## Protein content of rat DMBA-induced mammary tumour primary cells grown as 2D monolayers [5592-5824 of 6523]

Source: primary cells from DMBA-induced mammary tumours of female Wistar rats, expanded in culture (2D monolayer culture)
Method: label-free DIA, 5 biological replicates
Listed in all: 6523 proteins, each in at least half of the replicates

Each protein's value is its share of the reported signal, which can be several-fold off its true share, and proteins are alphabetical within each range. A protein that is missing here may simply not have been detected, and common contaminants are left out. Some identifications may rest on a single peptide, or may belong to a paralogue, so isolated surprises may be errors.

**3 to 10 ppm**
AABR07021022.1
AC125920.1
Acd
Ackr4
Adam12
Adgrl2
Adprm
Ankrd52
Ankrd54
Ano8
Apba3
Arhgap23
Arhgap42
Arhgef18
Arnt
Atg4c
Atp13a3
Aurka
B4galt5
B4gat1
Bbs1
Bloc1s6
C1galt1
C1galt1c1
Capn5
Ccdc88a
Ccdc91
Cd302
Cdc27
Cdh13
Cdk12
Cenpe
Chpf2
Chst2
Chuk
Clk3
Clu
Coq8b
Cox14
Cox19
Cpne8
Crebbp
Cxcl1
Cxxc1
Cyb5d2
Cyp2u1
Cyp4v2
Dcaf11
Dcaf5
Dctd
Ddx27
Ddx49
Diaph3
Dip2a
Dipk1a
Dmac1
Dmac2l
Dolk
Eef1akmt2
Efhd1
Ehmt2
Ephx2
Ero1b
Evl
Fads2
Fam135a
Fam219b
Fam234b
Fancb
Fbxl18
Fbxo38
Fosl1
Fpgt
Gchfr
Gnpat
Gnptab
Gpatch8
Gpx3
Gtf2a1
Gucy2d/Gucy2c/Gucy1b2/…
Hace1
Haghl
Hcfc2
Hectd4
Helb
Hexim2
Hirip3
Hmg20b
Id3
Ifrd1
Ing2
Inpp4a
Ints12
Ipmk
Isg20l2
Katnal1
Katnb1
Kctd18
Kif11
Kif20a
Kif22
Kri1
Ldlrap1
Lin7a
Lmcd1
LOC120102902
Loxl3
Lpin3
Lrwd1
Maea
Mapk8ip3
Mboat2
Mcur1
Mecp2
Med24
Med8
Mindy2
Mindy4
Morc3
Mpp2
Mr1
Mrpl33
Mrps11
Naa38
Nbea
Ncaph2
Nifk
Nme7
Nmrk1
Nsmce1
Nudt16l1
Nusap1
Ogfod1
Orc2
Otub2
P10164 (Acidic proline-rich protein PRP25)
P3h2
P4htm
Pak1ip1
Pals1
Pank2
Pex16
Pfkfb3/Pfkfb2
Pgm2l1
Phf10
Phf2
Pik3c2a
Pla2g12a
Plk1
Pno1
Pold3
Polr1h
Ptpre
Q4V7D8 (UPF0711 protein C18orf21 homolog)
Q5RJT0 (Ashwin)
R3hdm1
R3hdm2
Rab4a
Rcbtb1
Rdh10
Relb
Rhbdd3
Rhbdf1
Rhoq
Ring1
Riok1
Rmdn2
Rmnd5a
Rnf5
Rogdi
Rpap1
Rpl37
Rps6ka1
Rrp9
Rybp
Scara3
Scyl3
Sfxn2
Sh3bp2
Shcbp1
Slc44a2
Slc9a1
Sltm
Smarcad1
Smg5
Snx33
Specc1l
Spin1
Ssh1
Stag1
Stim2
Svil
Tarbp2
Tbc1d1
Tbc1d24
Tbpl2
Tdrp
Tgfb1
Tgfbr3
Thada
Tmem131
Tmem161a
Tmem179b
Tnfrsf26
Tomm5
Traf5
Tsc1
Ttc8
Tusc2
Twist2
Txlng
Uaca
Ube2f
Ube2j2
Ubl3
Ulk1
Upf3b
Uqcc3
Usp25
Usp38
Usp48
Vamp5
Vars2
Wdr33
Wdr37
Wdr47
Wiz
Wnk4
Wwp2
Ythdc2
Zdhhc6
Znhit6
Zyg11b